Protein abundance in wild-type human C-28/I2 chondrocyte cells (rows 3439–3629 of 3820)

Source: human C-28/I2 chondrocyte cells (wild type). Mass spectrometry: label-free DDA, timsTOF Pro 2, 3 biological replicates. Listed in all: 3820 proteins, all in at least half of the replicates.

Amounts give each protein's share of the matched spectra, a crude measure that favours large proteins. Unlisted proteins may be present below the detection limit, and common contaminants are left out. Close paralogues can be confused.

3439. TSG101 – Tumor susceptibility gene 101 protein: 21 ppm, detected in 2 of 3
3440. ZNF22 – Zinc finger protein 22: 21 ppm, detected in 2 of 3
3441. GGCX – Vitamin K-dependent gamma-carboxylase: 21 ppm, detected in 2 of 3
3442. SUMF1 – Formylglycine-generating enzyme: 21 ppm, detected in 2 of 3
3443. SDC4 – Syndecan-4: 21 ppm
3444. DNAJC21 – DnaJ homolog subfamily C member 21: 21 ppm
3445. CAMK2B/CAMK2G/CAMK2D/… – Calcium/calmodulin-dependent protein kinase type II subunit beta: 21 ppm
3446. NT5E – 5'-nucleotidase: 21 ppm
3447. SSR3 – Translocon-associated protein subunit gamma: 21 ppm
3448. POM121C/POM121 – Nuclear envelope pore membrane protein POM 121C: 21 ppm
3449. ARGLU1 – Arginine and glutamate-rich protein 1: 21 ppm
3450. ZMAT2 – Zinc finger matrin-type protein 2: 21 ppm
3451. TOR4A – Torsin-4A: 21 ppm
3452. DOLPP1 – Dolichyldiphosphatase 1: 21 ppm, detected in 2 of 3
3453. PDHX – Pyruvate dehydrogenase protein X component, mitochondrial: 21 ppm, detected in 2 of 3
3454. LGMN – Legumain: 21 ppm, detected in 2 of 3
3455. OCC1 – Overexpressed in colon carcinoma 1 protein: 21 ppm, detected in 2 of 3
3456. ORC2 – Origin recognition complex subunit 2: 21 ppm, detected in 2 of 3
3457. MAPK3 – Mitogen-activated protein kinase 3: 21 ppm, detected in 2 of 3
3458. SPTBN2 – Spectrin beta chain, non-erythrocytic 2: 21 ppm, detected in 2 of 3
3459. DBI – Acyl-CoA-binding protein: 21 ppm, detected in 2 of 3
3460. SLC25A17 – Peroxisomal membrane protein PMP34: 21 ppm, detected in 2 of 3
3461. SMAP1 – Stromal membrane-associated protein 1: 21 ppm
3462. SFXN4 – Sideroflexin-4: 21 ppm, detected in 2 of 3
3463. PARD6B – Partitioning defective 6 homolog beta: 21 ppm, detected in 2 of 3
3464. BMI1 – Polycomb complex protein BMI-1: 21 ppm, detected in 2 of 3
3465. COG2 – Conserved oligomeric Golgi complex subunit 2: 21 ppm, detected in 2 of 3
3466. YES1 – Tyrosine-protein kinase Yes: 20 ppm, detected in 2 of 3
3467. BCKDHA – 2-oxoisovalerate dehydrogenase subunit alpha, mitochondrial: 20 ppm, detected in 2 of 3
3468. MRPS18C – Small ribosomal subunit protein bS18m: 20 ppm
3469. AP1S1 – AP-1 complex subunit sigma-1A: 20 ppm
3470. ENG – Endoglin: 20 ppm
3471. SIGMAR1 – Sigma non-opioid intracellular receptor 1: 20 ppm
3472. GABARAP – Gamma-aminobutyric acid receptor-associated protein: 20 ppm
3473. LNPK – Endoplasmic reticulum junction formation protein lunapark: 20 ppm
3474. ZZEF1 – Zinc finger ZZ-type and EF-hand domain-containing protein 1: 20 ppm
3475. ATP5ME – ATP synthase F(0) complex subunit e, mitochondrial: 20 ppm
3476. UBE2A – Ubiquitin-conjugating enzyme E2 A: 20 ppm
3477. HIGD1A – HIG1 domain family member 1A, mitochondrial: 19 ppm, detected in 2 of 3
3478. CUSTOS – Protein CUSTOS: 19 ppm
3479. NDUFB3 – NADH dehydrogenase [ubiquinone] 1 beta subcomplex subunit 3: 19 ppm, detected in 2 of 3
3480. VPS35L – VPS35 endosomal protein-sorting factor-like: 18 ppm, detected in 2 of 3
3481. PPP1R11 – E3 ubiquitin-protein ligase PPP1R11: 18 ppm, detected in 2 of 3
3482. ARPP19 – cAMP-regulated phosphoprotein 19: 18 ppm, detected in 2 of 3
3483. MICAL1 – [F-actin]-monooxygenase MICAL1: 18 ppm, detected in 2 of 3
3484. COG1 – Conserved oligomeric Golgi complex subunit 1: 18 ppm, detected in 2 of 3
3485. MRPL30 – Large ribosomal subunit protein uL30m: 18 ppm, detected in 2 of 3
3486. CCDC12 – Coiled-coil domain-containing protein 12: 18 ppm, detected in 2 of 3
3487. SMARCA1 – SWI/SNF-related matrix-associated actin-dependent regulator of chromatin subfamily A member 1: 18 ppm, detected in 2 of 3
3488. FSD1 – Fibronectin type III and SPRY domain-containing protein 1: 18 ppm, detected in 2 of 3
3489. SIL1 – Nucleotide exchange factor SIL1: 18 ppm, detected in 2 of 3
3490. MBNL2 – Muscleblind-like protein 2: 18 ppm, detected in 2 of 3
3491. STK26 – Serine/threonine-protein kinase 26: 18 ppm, detected in 2 of 3
3492. MRI1 – Methylthioribose-1-phosphate isomerase: 18 ppm, detected in 2 of 3
3493. GUK1 – Guanylate kinase: 18 ppm, detected in 2 of 3
3494. DDX51 – ATP-dependent RNA helicase DDX51: 18 ppm, detected in 2 of 3
3495. PXDN – Peroxidasin homolog: 18 ppm, detected in 2 of 3
3496. SACS – Sacsin: 18 ppm, detected in 2 of 3
3497. PARG – Poly(ADP-ribose) glycohydrolase: 18 ppm, detected in 2 of 3
3498. MCCC1 – Methylcrotonoyl-CoA carboxylase subunit alpha, mitochondrial: 18 ppm, detected in 2 of 3
3499. CDK5RAP1 – Mitochondrial tRNA methylthiotransferase CDK5RAP1: 18 ppm, detected in 2 of 3
3500. BABAM2 – BRISC and BRCA1-A complex member 2: 18 ppm, detected in 2 of 3
3501. FAM20B – Glycosaminoglycan xylosylkinase: 18 ppm, detected in 2 of 3
3502. ABI1 – Abl interactor 1: 18 ppm, detected in 2 of 3
3503. ZDHHC13 – Palmitoyltransferase ZDHHC13: 18 ppm, detected in 2 of 3
3504. VPS25 – Vacuolar protein-sorting-associated protein 25: 18 ppm, detected in 2 of 3
3505. COQ8B – Atypical kinase COQ8B, mitochondrial: 18 ppm, detected in 2 of 3
3506. FTSJ1 – tRNA (cytidine(32)/guanosine(34)-2'-O)-methyltransferase: 18 ppm, detected in 2 of 3
3507. EIF4ENIF1 – Eukaryotic translation initiation factor 4E transporter: 18 ppm, detected in 2 of 3
3508. SP100 – Nuclear autoantigen Sp-100: 18 ppm, detected in 2 of 3
3509. OTUD6B – Deubiquitinase OTUD6B: 18 ppm, detected in 2 of 3
3510. LYPLA2 – Acyl-protein thioesterase 2: 18 ppm, detected in 2 of 3
3511. RCC1L – RCC1-like G exchanging factor-like protein: 18 ppm, detected in 2 of 3
3512. QRSL1 – Glutamyl-tRNA(Gln) amidotransferase subunit A, mitochondrial: 18 ppm, detected in 2 of 3
3513. SCAF1 – Splicing factor, arginine/serine-rich 19: 18 ppm, detected in 2 of 3
3514. ERCC4 – DNA repair endonuclease XPF: 18 ppm, detected in 2 of 3
3515. TAB2 – TGF-beta-activated kinase 1 and MAP3K7-binding protein 2: 18 ppm, detected in 2 of 3
3516. AK3 – GTP:AMP phosphotransferase AK3, mitochondrial: 18 ppm, detected in 2 of 3
3517. KIF21A – Kinesin-like protein KIF21A: 18 ppm, detected in 2 of 3
3518. BACC1 – BPTF-associated chromatin complex component 1: 18 ppm, detected in 2 of 3
3519. SLU7 – Pre-mRNA-splicing factor SLU7: 18 ppm, detected in 2 of 3
3520. SARM1 – NAD(+) hydrolase SARM1: 18 ppm, detected in 2 of 3
3521. SMG6 – Telomerase-binding protein EST1A: 18 ppm, detected in 2 of 3
3522. FHIP2A – FHF complex subunit HOOK interacting protein 2A: 18 ppm, detected in 2 of 3
3523. STK38 – Serine/threonine-protein kinase 38: 18 ppm, detected in 2 of 3
3524. ARMC10 – Armadillo repeat-containing protein 10: 18 ppm, detected in 2 of 3
3525. IFIT5 – Interferon-induced protein with tetratricopeptide repeats 5: 18 ppm, detected in 2 of 3
3526. CDC16 – Cell division cycle protein 16 homolog: 18 ppm, detected in 2 of 3
3527. CEP170B – Centrosomal protein of 170 kDa protein B: 18 ppm, detected in 2 of 3
3528. BPTF – Nucleosome-remodeling factor subunit BPTF: 18 ppm, detected in 2 of 3
3529. MRPS6 – Small ribosomal subunit protein bS6m: 18 ppm, detected in 2 of 3
3530. GSTM2 – Glutathione S-transferase Mu 2: 18 ppm, detected in 2 of 3
3531. GTPBP10 – GTP-binding protein 10: 18 ppm, detected in 2 of 3
3532. SCARB1 – Scavenger receptor class B member 1: 18 ppm, detected in 2 of 3
3533. COPS7B – COP9 signalosome complex subunit 7b: 18 ppm, detected in 2 of 3
3534. ZFAND5 – AN1-type zinc finger protein 5: 18 ppm, detected in 2 of 3
3535. MRPS33 – Small ribosomal subunit protein mS33: 18 ppm, detected in 2 of 3
3536. NPC1 – NPC intracellular cholesterol transporter 1: 18 ppm, detected in 2 of 3
3537. ARSB – Arylsulfatase B: 18 ppm, detected in 2 of 3
3538. CCDC85C – Coiled-coil domain-containing protein 85C: 18 ppm, detected in 2 of 3
3539. GTF3C2 – General transcription factor 3C polypeptide 2: 18 ppm, detected in 2 of 3
3540. MED12 – Mediator of RNA polymerase II transcription subunit 12: 18 ppm, detected in 2 of 3
3541. FLYWCH2 – FLYWCH family member 2: 18 ppm, detected in 2 of 3
3542. RAP2B – Ras-related protein Rap-2b: 18 ppm, detected in 2 of 3
3543. EIF2B5 – Translation initiation factor eIF2B subunit epsilon: 18 ppm, detected in 2 of 3
3544. PEA15 – Astrocytic phosphoprotein PEA-15: 18 ppm, detected in 2 of 3
3545. ATP13A3 – Polyamine-transporting ATPase 13A3: 18 ppm, detected in 2 of 3
3546. TUBGCP3 – Gamma-tubulin complex component 3: 18 ppm, detected in 2 of 3
3547. MARK3 – MAP/microtubule affinity-regulating kinase 3: 18 ppm, detected in 2 of 3
3548. WDR4 – tRNA (guanine-N(7)-)-methyltransferase non-catalytic subunit WDR4: 18 ppm, detected in 2 of 3
3549. ISG15 – Ubiquitin-like protein ISG15: 18 ppm, detected in 2 of 3
3550. GSTM3 – Glutathione S-transferase Mu 3: 18 ppm, detected in 2 of 3
3551. ASAH1 – Acid ceramidase: 18 ppm, detected in 2 of 3
3552. UFC1 – Ubiquitin-fold modifier-conjugating enzyme 1: 18 ppm, detected in 2 of 3
3553. GLA – Alpha-galactosidase A: 18 ppm, detected in 2 of 3
3554. SHTN1 – Shootin-1: 18 ppm, detected in 2 of 3
3555. STX10 – Syntaxin-10: 18 ppm, detected in 2 of 3
3556. EIF4E2 – Eukaryotic translation initiation factor 4E type 2: 18 ppm, detected in 2 of 3
3557. UBE2G2 – Ubiquitin-conjugating enzyme E2 G2: 18 ppm, detected in 2 of 3
3558. NCBP3 – Nuclear cap-binding protein subunit 3: 18 ppm, detected in 2 of 3
3559. APOOL – MICOS complex subunit MIC27: 18 ppm, detected in 2 of 3
3560. KIAA1143 – Uncharacterized protein KIAA1143: 18 ppm, detected in 2 of 3
3561. TONSL – Tonsoku-like protein: 18 ppm, detected in 2 of 3
3562. CLCC1 – Chloride channel CLIC-like protein 1: 18 ppm, detected in 2 of 3
3563. TEAD3 – Transcriptional enhancer factor TEF-5: 18 ppm, detected in 2 of 3
3564. CAAP1 – Caspase activity and apoptosis inhibitor 1: 18 ppm, detected in 2 of 3
3565. COG4 – Conserved oligomeric Golgi complex subunit 4: 18 ppm, detected in 2 of 3
3566. CASP8 – Caspase-8: 18 ppm, detected in 2 of 3
3567. LAMTOR3 – Ragulator complex protein LAMTOR3: 18 ppm, detected in 2 of 3
3568. TMEM167A – Protein kish-A: 18 ppm, detected in 2 of 3
3569. PANX1 – Pannexin-1: 18 ppm, detected in 2 of 3
3570. UIMC1 – BRCA1-A complex subunit RAP80: 18 ppm, detected in 2 of 3
3571. WDFY1 – WD repeat and FYVE domain-containing protein 1: 18 ppm, detected in 2 of 3
3572. TXN2 – Thioredoxin, mitochondrial: 18 ppm, detected in 2 of 3
3573. ZC3H7A – Zinc finger CCCH domain-containing protein 7A: 18 ppm, detected in 2 of 3
3574. WNK1 – Serine/threonine-protein kinase WNK1: 18 ppm, detected in 2 of 3
3575. PALS1 – Protein PALS1: 18 ppm, detected in 2 of 3
3576. RBM4B – RNA-binding protein 4B: 18 ppm
3577. COX7A2L – Cytochrome c oxidase subunit 7A2-like, mitochondrial: 18 ppm
3578. GABARAPL2 – Gamma-aminobutyric acid receptor-associated protein-like 2: 18 ppm
3579. ADPRS – ADP-ribosylhydrolase ARH3: 18 ppm
3580. PDLIM2 – PDZ and LIM domain protein 2: 18 ppm
3581. RAB24 – Ras-related protein Rab-24: 18 ppm
3582. RMDN1 – Regulator of microtubule dynamics protein 1: 18 ppm
3583. TAF9/TAF9B – Transcription initiation factor TFIID subunit 9: 18 ppm, detected in 2 of 3
3584. MED20 – Mediator of RNA polymerase II transcription subunit 20: 18 ppm, detected in 2 of 3
3585. POLR2I – DNA-directed RNA polymerase II subunit RPB9: 18 ppm, detected in 2 of 3
3586. NXT1 – NTF2-related export protein 1: 18 ppm, detected in 2 of 3
3587. CEP131 – Centrosomal protein of 131 kDa: 18 ppm, detected in 2 of 3
3588. MT-ATP6 – ATP synthase F(0) complex subunit a: 17 ppm, detected in 2 of 3
3589. FUNDC2 – FUN14 domain-containing protein 2: 16 ppm, detected in 2 of 3
3590. HEXA – Beta-hexosaminidase subunit alpha: 16 ppm, detected in 2 of 3
3591. DIMT1 – Dimethyladenosine transferase: 16 ppm, detected in 2 of 3
3592. SUPT4H1 – Transcription elongation factor SPT4: 16 ppm
3593. POGLUT2 – Protein O-glucosyltransferase 2: 16 ppm
3594. CCDC9B – Coiled-coil domain-containing protein 9B: 16 ppm
3595. BAZ1A – Bromodomain adjacent to zinc finger domain protein 1A: 16 ppm
3596. CHST14 – Carbohydrate sulfotransferase 14: 16 ppm
3597. MBD2 – Methyl-CpG-binding domain protein 2: 16 ppm
3598. DIAPH3 – Protein diaphanous homolog 3: 16 ppm
3599. C8orf33 – UPF0488 protein C8orf33: 16 ppm
3600. EXOC5 – Exocyst complex component 5: 16 ppm, detected in 2 of 3
3601. CRIP1 – Cysteine-rich protein 1: 16 ppm, detected in 2 of 3
3602. NECAP2 – Adaptin ear-binding coat-associated protein 2: 16 ppm, detected in 2 of 3
3603. SALL2 – Sal-like protein 2: 15 ppm, detected in 2 of 3
3604. SEPTIN5 – Septin-5: 15 ppm, detected in 2 of 3
3605. TOM1L2 – TOM1-like protein 2: 15 ppm, detected in 2 of 3
3606. RPS6KA1 – Ribosomal protein S6 kinase alpha-1: 15 ppm, detected in 2 of 3
3607. RABEPK – Rab9 effector protein with kelch motifs: 15 ppm, detected in 2 of 3
3608. HOOK2 – Protein Hook homolog 2: 15 ppm, detected in 2 of 3
3609. NIT1 – Deaminated glutathione amidase: 15 ppm, detected in 2 of 3
3610. DOCK1 – Dedicator of cytokinesis protein 1: 15 ppm, detected in 2 of 3
3611. EFR3A – Protein EFR3 homolog A: 15 ppm, detected in 2 of 3
3612. MORC3 – MORC family CW-type zinc finger protein 3: 15 ppm, detected in 2 of 3
3613. CACUL1 – CDK2-associated and cullin domain-containing protein 1: 15 ppm, detected in 2 of 3
3614. AKT1S1 – Proline-rich AKT1 substrate 1: 15 ppm, detected in 2 of 3
3615. RIOX2 – Ribosomal oxygenase 2: 15 ppm, detected in 2 of 3
3616. EXT2 – Exostosin-2: 15 ppm, detected in 2 of 3
3617. MACO1 – Macoilin: 15 ppm, detected in 2 of 3
3618. OS9 – Protein OS-9: 15 ppm, detected in 2 of 3
3619. MPHOSPH6 – M-phase phosphoprotein 6: 15 ppm, detected in 2 of 3
3620. GINS4 – DNA replication complex GINS protein SLD5: 15 ppm, detected in 2 of 3
3621. SVIL – Supervillin: 15 ppm, detected in 2 of 3
3622. CENPF – Centromere protein F: 15 ppm, detected in 2 of 3
3623. SNX30 – Sorting nexin-30: 15 ppm, detected in 2 of 3
3624. AUP1 – Lipid droplet-regulating VLDL assembly factor AUP1: 15 ppm, detected in 2 of 3
3625. CRYZL1 – Quinone oxidoreductase-like protein 1: 15 ppm, detected in 2 of 3
3626. ANAPC2 – Anaphase-promoting complex subunit 2: 15 ppm, detected in 2 of 3
3627. SEC14L2 – SEC14-like protein 2: 15 ppm, detected in 2 of 3
3628. COPZ2 – Coatomer subunit zeta-2: 15 ppm, detected in 2 of 3
3629. IMP3 – U3 small nucleolar ribonucleoprotein protein IMP3: 15 ppm, detected in 2 of 3